## Uncharacterized protein (C33H12orf10) in Gallus gallus

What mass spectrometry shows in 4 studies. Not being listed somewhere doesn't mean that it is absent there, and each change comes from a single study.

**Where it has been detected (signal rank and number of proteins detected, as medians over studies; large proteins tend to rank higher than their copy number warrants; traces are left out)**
skeletal muscle: no. 480 of 1000 (1 study)
chondrogenic micromass culture: no. 1800 of 5900 (1 study)
midbrain: no. 1900 of 5800 (1 study)
bursa of Fabricius (Gallus gallus with Reticuloendotheliosis virus): no. 3100 of 5600 (1 study)

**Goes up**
day 15 vs day 1 of chondrogenic culture, in chondrogenic micromass cultures from chicken embryonic limb bud chondroprogenitor cells: 1.7× (n=3)
day 6 vs day 1 of chondrogenic culture, in chondrogenic micromass cultures from chicken embryonic limb bud chondroprogenitor cells: 1.7× (n=3)